# gldi-11 SURF6 homolog gldi-11, Caenorhabditis elegans [Q23525]

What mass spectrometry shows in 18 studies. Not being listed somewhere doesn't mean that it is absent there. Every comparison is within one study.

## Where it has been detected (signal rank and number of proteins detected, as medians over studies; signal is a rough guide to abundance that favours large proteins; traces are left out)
* gonad	no. 730 of 2500 (1 study)
* young adult	no. 1200 of 5200 (2 studies, 510 to 1900)
* whole animal	no. 1500 of 5000 (3 studies, 1400 to 1600)
* whole body	no. 1600 of 5100 (5 studies, 1300 to 2400)
* L4 larva	no. 1900 of 6000 (1 study)
* whole organism	no. 2000 of 4800 (4 studies, 1600 to 2400)
* larva	no. 2000 of 3300 (1 study)
* gravid adult	no. 2100 of 3400 (1 study)

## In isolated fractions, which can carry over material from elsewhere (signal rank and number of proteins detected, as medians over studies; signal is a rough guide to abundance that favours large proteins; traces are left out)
* L4 larva, mitochondria	no. 1500 of 5900 (1 study)

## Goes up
* whole daf-2(e1370) mutant Caenorhabditis elegans larvae; L3 larvae (exiting dauer) vs dauer larvae: 4-fold (n=3)

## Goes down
* whole adult C. elegans worms; day 5 vs day 1 of adulthood, wild type: 3.7-fold (n=4)
* whole adult C. elegans worms; day 15 vs day 1 of adulthood, wild type: 2.1-fold (n=4)
* whole adult C. elegans worms; daf-2(e1370) vs wild type, both at day 15 of adulthood: 4.9-fold (n=4)

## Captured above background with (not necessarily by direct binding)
* TurboID proximity-labelling pull-downs from adult Caenorhabditis elegans; TurboID::PRG-1 pull-down vs TurboID::PIE-1 3'UTR control: 3-fold (n=3)

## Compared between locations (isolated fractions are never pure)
* Caenorhabditis elegans; gonad vs intestine, single-worm tissue: 19-fold higher (n=6)
* Caenorhabditis elegans; gonad vs intestine, tissue pooled from five worms: 3.5-fold higher (n=4)
* Caenorhabditis elegans; gonad vs intestine: 7.6-fold higher (n=3)